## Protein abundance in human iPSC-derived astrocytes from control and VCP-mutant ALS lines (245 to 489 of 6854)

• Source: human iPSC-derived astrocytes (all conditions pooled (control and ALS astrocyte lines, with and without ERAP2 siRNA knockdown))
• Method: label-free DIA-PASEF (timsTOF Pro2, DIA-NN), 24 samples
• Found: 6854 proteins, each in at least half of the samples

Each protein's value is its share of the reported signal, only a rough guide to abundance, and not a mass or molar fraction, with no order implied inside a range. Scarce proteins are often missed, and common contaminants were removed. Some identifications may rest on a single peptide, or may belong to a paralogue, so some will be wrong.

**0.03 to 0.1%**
AARS1 (Alanine--tRNA ligase, cytoplasmic) [P49588]; ABCA12 (Glucosylceramide transporter ABCA12) [Q86UK0]; ACAT2 (Acetyl-CoA acetyltransferase, cytosolic) [Q9BWD1]; ACLY (ATP-citrate synthase) [P53396]; ACO2 (Aconitate hydratase, mitochondrial) [Q99798]; ACP1 (Low molecular weight phosphotyrosine protein phosphatase) [P24666]; ACTN2 (Alpha-actinin-2) [P35609]; ADH1B (All-trans-retinol dehydrogenase [NAD(+)] ADH1B) [P00325]; AGA (N(4)-(beta-N-acetylglucosaminyl)-L-asparaginase) [P20933]; AK1 (Adenylate kinase isoenzyme 1) [P00568]; AKAP17A (A-kinase anchor protein 17A) [Q02040]; AKR1A1 (Aldo-keto reductase family 1 member A1) [P14550]; AKR1B1 (Aldo-keto reductase family 1 member B1) [P15121]; AKR7A2 (Aflatoxin B1 aldehyde reductase member 2) [O43488]; ALDH7A1 (Alpha-aminoadipic semialdehyde dehydrogenase) [P49419]; AP2S1 (AP-2 complex subunit sigma) [P53680]; ARL3 (ADP-ribosylation factor-like protein 3) [P36405]; ARL6IP5 (PRA1 family protein 3) [O75915]; ARPC3 (Actin-related protein 2/3 complex subunit 3) [O15145]; ARPC5 (Actin-related protein 2/3 complex subunit 5) [O15511]; ASAH1 (Acid ceramidase) [Q13510]; ATP5MF (ATP synthase F(0) complex subunit f, mitochondrial) [P56134]; ATP5MG (ATP synthase F(0) complex subunit g, mitochondrial) [O75964]; ATP5PD (ATP synthase peripheral stalk subunit d, mitochondrial) [O75947]; BCAP31 (B-cell receptor-associated protein 31) [P51572]; BCAT1 (Branched-chain-amino-acid aminotransferase, cytosolic) [P54687]; BLVRA (Biliverdin reductase A) [P53004]; BSG (Basigin) [P35613].
C10orf67 (Uncharacterized protein C10orf67, mitochondrial) [Q8IYJ2]; CAMK2D (Calcium/calmodulin-dependent protein kinase type II subunit delta) [Q13557]; CAND1 (Cullin-associated NEDD8-dissociated protein 1) [Q86VP6]; CAPN2 (Calpain-2 catalytic subunit) [P17655]; CAPRIN1 (Caprin-1) [Q14444]; CAPZB (F-actin-capping protein subunit beta) [P47756]; CBR1 (Carbonyl reductase [NADPH] 1) [P16152]; CCT2 (T-complex protein 1 subunit beta) [P78371]; CCT4 (T-complex protein 1 subunit delta) [P50991]; CCT5 (T-complex protein 1 subunit epsilon) [P48643]; CCT6A (T-complex protein 1 subunit zeta) [P40227]; CCT6B (T-complex protein 1 subunit zeta-2) [Q92526]; CCT7 (T-complex protein 1 subunit eta) [Q99832]; CDC37 (Hsp90 co-chaperone Cdc37) [Q16543]; CDC42 (Cell division control protein 42 homolog) [P60953]; CKM (Creatine kinase M-type) [P06732]; CMPK1 (UMP-CMP kinase) [P30085]; CNDP2 (Cytosolic non-specific dipeptidase) [Q96KP4]; CNN2 (Calponin-2) [Q99439]; COL1A1 (Collagen alpha-1(I) chain) [P02452]; COPA (Coatomer subunit alpha) [P53621]; CRABP1 (Cellular retinoic acid-binding protein 1) [P29762]; CRKL (Crk-like protein) [P46109]; CRMP1 (Dihydropyrimidinase-related protein 1) [Q14194]; CSTB (Cystatin-B) [P04080]; CTNNA1 (Catenin alpha-1) [P35221]; CTNNB1 (Catenin beta-1) [P35222]; CTNND1 (Catenin delta-1) [O60716].
CUTA (Protein CutA) [O60888]; CYB5R3 (NADH-cytochrome b5 reductase 3) [P00387]; DBI (Acyl-CoA-binding protein) [P07108]; DBN1 (Drebrin) [Q16643]; DCTN2 (Dynactin subunit 2) [Q13561]; DDHD1 (Phospholipase DDHD1) [Q8NEL9]; DDT (D-dopachrome decarboxylase) [P30046]; DECR1 (2,4-dienoyl-CoA reductase [(3E)-enoyl-CoA-producing], mitochondrial) [Q16698]; DPYSL4 (Dihydropyrimidinase-related protein 4) [O14531]; EEF1A2 (Elongation factor 1-alpha 2) [Q05639]; EIF4A1 (Eukaryotic initiation factor 4A-I) [P60842]; EIF4G1 (Eukaryotic translation initiation factor 4 gamma 1) [Q04637]; EIF4H (Eukaryotic translation initiation factor 4H) [Q15056]; EIF6 (Eukaryotic translation initiation factor 6) [P56537]; ELAVL1 (ELAV-like protein 1) [Q15717]; ENAH (Protein enabled homolog) [Q8N8S7]; ENO2 (Gamma-enolase) [P09104]; ENO3 (Beta-enolase) [P13929]; EPDR1 (Mammalian ependymin-related protein 1) [Q9UM22]; EPHX1 (Epoxide hydrolase 1) [P07099]; ERLIN2 (Erlin-2) [O94905]; ESD (S-formylglutathione hydrolase) [P10768]; ETF1 (Eukaryotic peptide chain release factor subunit 1) [P62495]; ETFB (Electron transfer flavoprotein subunit beta) [P38117]; FABP5 (Fatty acid-binding protein 5) [Q01469]; FKBP1A (Peptidyl-prolyl cis-trans isomerase FKBP1A) [P62942]; FKBP2 (Peptidyl-prolyl cis-trans isomerase FKBP2) [P26885]; G3BP1 (Ras GTPase-activating protein-binding protein 1) [Q13283].
G6PD (Glucose-6-phosphate 1-dehydrogenase) [P11413]; GAA (Lysosomal alpha-glucosidase) [P10253]; GET3 (ATPase GET3) [O43681]; GLB1 (Beta-galactosidase) [P16278]; GLIPR2 (Golgi-associated plant pathogenesis-related protein 1) [Q9H4G4]; GLO1 (Lactoylglutathione lyase) [Q04760]; GNS (N-acetylglucosamine-6-sulfatase) [P15586]; GPC1 (Glypican-1) [P35052]; GPI (Glucose-6-phosphate isomerase) [P06744]; GSS (Glutathione synthetase) [P48637]; HADH (Hydroxyacyl-coenzyme A dehydrogenase, mitochondrial) [Q16836]; HADHA (Trifunctional enzyme subunit alpha, mitochondrial) [P40939]; HAS1 (Hyaluronan synthase 1) [Q92839]; HINT1 (Adenosine 5'-monophosphoramidase HINT1) [P49773]; HNRNPA1 (Heterogeneous nuclear ribonucleoprotein A1) [P09651]; HNRNPH1 (Heterogeneous nuclear ribonucleoprotein H) [P31943]; HNRNPL (Heterogeneous nuclear ribonucleoprotein L) [P14866]; HNRNPR (Heterogeneous nuclear ribonucleoprotein R) [O43390]; HSD17B10 (3-hydroxyacyl-CoA dehydrogenase type-2) [Q99714]; HSD17B12 (Very-long-chain 3-oxoacyl-CoA reductase) [Q53GQ0]; HSP90AB2P (Putative heat shock protein HSP 90-beta 2) [Q58FF8]; HSPA6 (Heat shock 70 kDa protein 6) [P17066]; HTRA1 (Serine protease HTRA1) [Q92743]; IDH1 (Isocitrate dehydrogenase [NADP] cytoplasmic) [O75874]; IDH2 (Isocitrate dehydrogenase [NADP], mitochondrial) [P48735]; ILF2 (Interleukin enhancer-binding factor 2) [Q12905]; IQGAP1 (Ras GTPase-activating-like protein IQGAP1) [P46940]; ITGA3 (Integrin alpha-3) [P26006].
ITGAV (Integrin alpha-V) [P06756]; JAKMIP3 (Janus kinase and microtubule-interacting protein 3) [Q5VZ66]; KHSRP (Far upstream element-binding protein 2) [Q92945]; KIDINS220 (Kinase D-interacting substrate of 220 kDa) [Q9ULH0]; KPNB1 (Importin subunit beta-1) [Q14974]; LAMC1 (Laminin subunit gamma-1) [P11047]; LAP3 (Cytosol aminopeptidase) [P28838]; LGALS3 (Galectin-3) [P17931]; LGALS3BP (Galectin-3-binding protein) [Q08380]; LIMA1 (LIM domain and actin-binding protein 1) [Q9UHB6]; LMAN1 (Protein ERGIC-53) [P49257]; LMNB1 (Lamin-B1) [P20700]; LRRC59 (Leucine-rich repeat-containing protein 59) [Q96AG4]; LSM3 (U6 snRNA-associated Sm-like protein LSm3) [P62310]; MAP2 (Microtubule-associated protein 2) [P11137]; MAPK1 (Mitogen-activated protein kinase 1) [P28482]; MAPRE1 (Microtubule-associated protein RP/EB family member 1) [Q15691]; MAT2A (S-adenosylmethionine synthase isoform type-2) [P31153]; MTHFD1 (C-1-tetrahydrofolate synthase, cytoplasmic) [P11586]; MTR (Methionine synthase) [Q99707]; MYEF2 (Myelin expression factor 2) [Q9P2K5]; NAP1L1 (Nucleosome assembly protein 1-like 1) [P55209]; NARS1 (Asparagine--tRNA ligase, cytoplasmic) [O43776]; NCL (Nucleolin) [P19338]; NEFL (Neurofilament light polypeptide) [P07196]; NIPSNAP1 (Protein NipSnap homolog 1) [Q9BPW8]; NUTF2 (Nuclear transport factor 2) [P61970]; OLA1 (Obg-like ATPase 1) [Q9NTK5].
OTUB1 (Ubiquitin thioesterase OTUB1) [Q96FW1]; PA2G4 (Proliferation-associated protein 2G4) [Q9UQ80]; PAFAH1B3 (Platelet-activating factor acetylhydrolase IB subunit alpha1) [Q15102]; PARP1 (Poly [ADP-ribose] polymerase 1) [P09874]; PCNT (Pericentrin) [O95613]; PDLIM5 (PDZ and LIM domain protein 5) [Q96HC4]; PEBP1 (Phosphatidylethanolamine-binding protein 1) [P30086]; PFN2 (Profilin-2) [P35080]; PGRMC1 (Membrane-associated progesterone receptor component 1) [O00264]; PHB2 (Prohibitin-2) [Q99623]; PLIN3 (Perilipin-3) [O60664]; PPA1 (Inorganic pyrophosphatase) [Q15181]; PPP2R1A (Serine/threonine-protein phosphatase 2A 65 kDa regulatory subunit A alpha isoform) [P30153]; PRAF2 (PRA1 family protein 2) [O60831]; PRDX2 (Peroxiredoxin-2) [P32119]; PSMA1 (Proteasome subunit alpha type-1) [P25786]; PSMA4 (Proteasome subunit alpha type-4) [P25789]; PSMA5 (Proteasome subunit alpha type-5) [P28066]; PSMC3 (26S proteasome regulatory subunit 6A) [P17980]; PSMD11 (26S proteasome non-ATPase regulatory subunit 11) [O00231]; PSMD6 (26S proteasome non-ATPase regulatory subunit 6) [Q15008]; PSPH (Phosphoserine phosphatase) [P78330]; PYGB (Glycogen phosphorylase, brain form) [P11216]; QKI (KH domain-containing RNA-binding protein QKI) [Q96PU8]; RAB10 (Ras-related protein Rab-10) [P61026]; RAB41 (Ras-related protein Rab-41) [Q5JT25]; RAB43 (Ras-related protein Rab-43) [Q86YS6]; RBM3 (RNA-binding protein 3) [P98179].
RCN1 (Reticulocalbin-1) [Q15293]; REPS1 (RalBP1-associated Eps domain-containing protein 1) [Q96D71]; RNH1 (Ribonuclease inhibitor) [P13489]; RPL10 (Large ribosomal subunit protein uL16) [P27635]; RPL15 (Large ribosomal subunit protein eL15) [P61313]; RPL17 (Large ribosomal subunit protein uL22) [P18621]; RPL19 (Large ribosomal subunit protein eL19) [P84098]; RPL21 (Large ribosomal subunit protein eL21) [P46778]; RPL23 (Large ribosomal subunit protein uL14) [P62829]; RPL29 (Large ribosomal subunit protein eL29) [P47914]; RPL34 (Large ribosomal subunit protein eL34) [P49207]; RPL36 (Large ribosomal subunit protein eL36) [Q9Y3U8]; RPL5 (Large ribosomal subunit protein uL18) [P46777]; RPL8 (Large ribosomal subunit protein uL2) [P62917]; RPL9P9; RPN1 (Dolichyl-diphosphooligosaccharide--protein glycosyltransferase subunit 1) [P04843]; RPS10 (Small ribosomal subunit protein eS10) [P46783]; RPS11 (Small ribosomal subunit protein uS17) [P62280]; RPS12 (Small ribosomal subunit protein eS12) [P25398]; RPS14 (Small ribosomal subunit protein uS11) [P62263]; RPS21 (Small ribosomal subunit protein eS21) [P63220]; RPS6 (Small ribosomal subunit protein eS6) [P62753]; RTCB (RNA-splicing ligase RtcB homolog) [Q9Y3I0]; RUVBL1 (RuvB-like 1) [Q9Y265]; RUVBL2 (RuvB-like 2) [Q9Y230]; SARNP (SAP domain-containing ribonucleoprotein) [P82979]; SARS1 (Serine--tRNA ligase, cytoplasmic) [P49591]; SCP2 (Sterol carrier protein 2) [P22307].
SEC31A (Protein transport protein Sec31A) [O94979]; SERBP1 (SERPINE1 mRNA-binding protein 1) [Q8NC51]; SERPINB6 (Serpin B6) [P35237]; SFN (14-3-3 protein sigma) [P31947]; SH3BGRL (Adapter SH3BGRL) [O75368]; SHMT2 (Serine hydroxymethyltransferase, mitochondrial) [P34897]; SLC25A6 (ADP/ATP translocase 3) [P12236]; SLK (STE20-like serine/threonine-protein kinase) [Q9H2G2]; SNRPE (Small nuclear ribonucleoprotein E) [P62304]; SOD1 (Superoxide dismutase [Cu-Zn]) [P00441]; SPARC (SPARC) [P09486]; SPTAN1 (Spectrin alpha chain, non-erythrocytic 1) [Q13813]; SPTBN1 (Spectrin beta chain, non-erythrocytic 1) [Q01082]; SRI (Sorcin) [P30626]; SRM (Spermidine synthase) [P19623]; SRP14 (Signal recognition particle 14 kDa protein) [P37108]; SRSF1 (Serine/arginine-rich splicing factor 1) [Q07955]; SRSF7 (Serine/arginine-rich splicing factor 7) [Q16629]; STIP1 (Stress-induced-phosphoprotein 1) [P31948]; SUPT6H (Transcription elongation factor SPT6) [Q7KZ85]; SYNCRIP (Heterogeneous nuclear ribonucleoprotein Q) [O60506]; SYNE3 (Nesprin-3) [Q6ZMZ3]; SYNM (Synemin) [O15061]; TAF15 (TATA-binding protein-associated factor 2N) [Q92804]; TBCA (Tubulin-specific chaperone A) [O75347]; TCP1 (T-complex protein 1 subunit alpha) [P17987]; TGFBI (Transforming growth factor-beta-induced protein ig-h3) [Q15582]; TMEM109 (Voltage-gated monoatomic cation channel TMEM109) [Q9BVC6].
TP53I3 (Quinone oxidoreductase PIG3) [Q53FA7]; TPM4 (Tropomyosin alpha-4 chain) [P67936]; TPP1 (Tripeptidyl-peptidase 1) [O14773]; TPT1 (Translationally-controlled tumor protein) [P13693]; TRIM28 (Transcription intermediary factor 1-beta) [Q13263]; TUBA4A (Tubulin alpha-4A chain) [P68366]; TUBA4B (Tubulin-like protein alpha-4B) [Q9H853]; TUFM (Elongation factor Tu, mitochondrial) [P49411]; TXN (Thioredoxin) [P10599]; TXNDC17 (Thioredoxin domain-containing protein 17) [Q9BRA2]; TXNDC5 (Thioredoxin domain-containing protein 5) [Q8NBS9]; TXNL1 (Thioredoxin-like protein 1) [O43396]; UBE2I (SUMO-conjugating enzyme UBC9) [P63279]; UFM1 (Ubiquitin-fold modifier 1) [P61960]; UPF2 (Regulator of nonsense transcripts 2) [Q9HAU5]; VAPA (Vesicle-associated membrane protein-associated protein A) [Q9P0L0]; VASP (Vasodilator-stimulated phosphoprotein) [P50552]; WARS1 (Tryptophan--tRNA ligase, cytoplasmic) [P23381]; XRCC5 (X-ray repair cross-complementing protein 5) [P13010]; XRCC6 (X-ray repair cross-complementing protein 6) [P12956]; YWHAG (14-3-3 protein gamma) [P61981].